Schizosaccharomyces pombe SPCPB16A4.05c (Uncharacterized urease accessory protein ureG-like)

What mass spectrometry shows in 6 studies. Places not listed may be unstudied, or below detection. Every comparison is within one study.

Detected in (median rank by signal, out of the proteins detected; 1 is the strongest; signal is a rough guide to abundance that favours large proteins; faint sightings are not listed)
* cultured cells [rank 670 of 2400 (4 studies, 570 to 1000)]

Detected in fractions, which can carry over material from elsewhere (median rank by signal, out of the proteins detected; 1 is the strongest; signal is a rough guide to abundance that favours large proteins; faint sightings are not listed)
* cultured cells, culture medium [rank 770 of 2800 (1 study)]

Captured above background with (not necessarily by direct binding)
* anti-GFP pull-downs from Schizosaccharomyces pombe cells; Epe1ΔN150-GFP pull-down vs untagged control: 2.3x (n=3)